# VSTM4, V-set and transmembrane domain-containing protein 4, Homo sapiens

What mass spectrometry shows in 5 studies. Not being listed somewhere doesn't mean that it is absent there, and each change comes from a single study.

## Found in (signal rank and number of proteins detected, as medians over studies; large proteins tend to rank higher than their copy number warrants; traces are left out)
• thoracic aorta [no. 3800 of 6800 (1 study)]

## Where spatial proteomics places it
• golgi apparatus (UniProt gives secreted and cell membrane) [SGBS adipocytes]

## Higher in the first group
• DMAG-17 (3 days) vs untreated [proliferative early-passage human IMR90 lung fibroblasts]: 1.9× (n=3)

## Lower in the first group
• iPSC 201B7 vs parental dermal fibroblasts [human induced pluripotent stem cells 201B7 vs human dermal fibroblasts HDF1388 in culture]: quantified only in Fibroblasts (n=3)
• 10 µM TBBPA vs DMSO (8 days) [in vitro differentiated human SGBS adipocytes]: quantified only in DMSO 8 days (n=4)
• 10 µM TCBPA vs DMSO (8 days) [in vitro differentiated human SGBS adipocytes]: quantified only in DMSO 8 days (n=4)